**Dgki – Diacylglycerol kinase iota in Mus musculus**

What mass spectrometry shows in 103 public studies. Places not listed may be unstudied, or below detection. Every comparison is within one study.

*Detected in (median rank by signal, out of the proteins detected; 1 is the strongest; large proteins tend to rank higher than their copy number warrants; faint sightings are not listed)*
dentate gyrus: no. 1000 of 3800 (2 studies, 760 to 1200)
thalamus: no. 1600 of 8800 (1 study)
striatum: no. 1300 of 5100 (7 studies, 800 to 2300)
dorsal root ganglion: no. 1800 of 7900 (3 studies, 1600 to 1800)
NSC-34 cells: no. 2000 of 6300 (1 study)
olfactory bulb: no. 1900 of 5200 (2 studies, 1600 to 2200)
brain: no. 2200 of 5900 (26 studies, middle half 1800 to 2700)
cerebral cortex: no. 2300 of 6300 (9 studies, middle half 1800 to 2600)
prefrontal cortex: no. 2200 of 5600 (4 studies, 2100 to 2200)
cultured hippocampal neurons: no. 2000 of 4400 (1 study)
hippocampus: no. 2100 of 5000 (23 studies, middle half 1900 to 2300)
frontal cortex: no. 2200 of 5400 (2 studies)
hippocampal neurons: no. 2600 of 7300 (2 studies, 2100 to 3100)
cerebellum: no. 2700 of 6300 (4 studies, 2500 to 2800)
retina: no. 2800 of 6100 (5 studies, 2300 to 4100)
primary neurons: no. 3600 of 9200 (1 study)
mixed forebrain culture: no. 2200 of 3300 (1 study)
cortex: no. 2500 of 4200 (1 study)
cortical neurons: no. 3100 of 6500 (4 studies, 2100 to 4300)
hypothalamus: no. 3300 of 6600 (2 studies, 2900 to 3600)
nucleus accumbens: no. 3200 of 5400 (1 study)
spinal cord stem cell cultures: no. 3100 of 4900 (1 study)
midbrain: no. 3300 of 5100 (1 study)
liver: no. 4900 of 11000 (1 study)
sciatic nerve: no. 4000 of 6800 (2 studies, 3300 to 4600)
kidney: no. 4500 of 8200 (2 studies, 3800 to 5300)
cortical astrocytes: no. 4300 of 6500 (1 study)
hippocampal graft (Homo sapiens with Mus musculus): no. 5100 of 7600 (1 study)

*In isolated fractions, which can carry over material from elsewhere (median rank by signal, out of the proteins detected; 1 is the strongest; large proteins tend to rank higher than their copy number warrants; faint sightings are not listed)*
spinal cord, insoluble fraction: no. 780 of 3800 (1 study)
striatum, synaptosomes: no. 1400 of 7800 (1 study)
cerebral cortex, synaptoneurosomes: no. 2100 of 8600 (1 study)

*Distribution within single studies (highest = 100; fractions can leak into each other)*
brain 100, kidney 26, liver 20
brain 100, liver 26, kidney 22
dorsal root ganglion 100, sciatic nerve 40, dorsal spinal cord 35

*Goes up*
4 weeks vs 1 week of age, in brain of C57BL/6J mice: 2.1-fold (n=9)
E15.5 vs E14, in neocortex lysate of CD-1 mice: 2.6-fold (n=3)

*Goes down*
Compound 27 Elovl1 inhibitor (5 days) vs vehicle, in cytoplasmic fraction of bone marrow cells from INR leukemic mice co-cultured with bone marrow endothelial cells: 2.2-fold (n=3)
spared nerve injury vs sham surgery, 14 days after, in sciatic nerve of 4-week-old male mice: 2.1-fold (n=6)

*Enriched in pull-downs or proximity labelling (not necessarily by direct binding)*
anti-RBM5 mouse antibody pull-down vs no-antibody control, R6/2 model, in brain tissue of wild-type and R6/2 Huntington's disease model mice, co-immunoprecipitation: quantified only in HD RBM5 mouse Ab (n=4)
FUS pull-down vs control pull-down, in affinity pull-downs from cultured mouse cells: 2.5-fold (n=4)
PSD95 intrabody-TurboID vs control TurboID, wild-type mice, 1 month, in biotinylated proteins captured from hippocampal CA1 pyramidal neurons of mice: 2.8-fold (n=4)
PSD95 intrabody-TurboID vs control TurboID, AppNL-G-F mice, 1 month, in biotinylated proteins captured from hippocampal CA1 pyramidal neurons of mice: 3-fold (n=4)
PSD95 intrabody-TurboID vs control TurboID, wild-type mice, 6 months, in biotinylated proteins captured from hippocampal CA1 pyramidal neurons of mice: 2.8-fold (n=4)
PSD95 intrabody-TurboID vs control TurboID, AppNL-G-F mice, 6 months, in biotinylated proteins captured from hippocampal CA1 pyramidal neurons of mice: 3.2-fold (n=4); this study has 3 more such comparisons
Advillin-Cre TurboID vs Cre-negative control, both given biotin water, in streptavidin pull-downs from plantar paw skin of adult mice fed biotin water: quantified only in TurboID peripheral terminals (n=9)
PSD-targeted TurboID vs no TurboID, in streptavidin pull-downs from somatosensory cortex of Tlx3-Cre mice (layer 5 IT neurons): 2.1-fold (n=2)

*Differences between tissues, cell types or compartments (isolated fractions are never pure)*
dorsal spinal cord vs dorsal root ganglia, in Mus musculus: 2.9-fold lower (n=6)
kidney vs brain, in Mus musculus: 3.8-fold lower (n=2)
kidney vs brain, in Mus musculus: 4.6-fold lower (n=2)
liver vs brain, in Mus musculus: 5.1-fold lower (n=2)
liver vs brain, in Mus musculus: 3.9-fold lower (n=2)

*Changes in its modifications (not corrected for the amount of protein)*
S328 phosphorylation (D3YWQ0): pilocarpine-induced status epilepticus vs mock treatment, both 4 h after, diazepam given to both, in hippocampus of adult male C57BL/6N mice: 1.3-fold lower (n=4)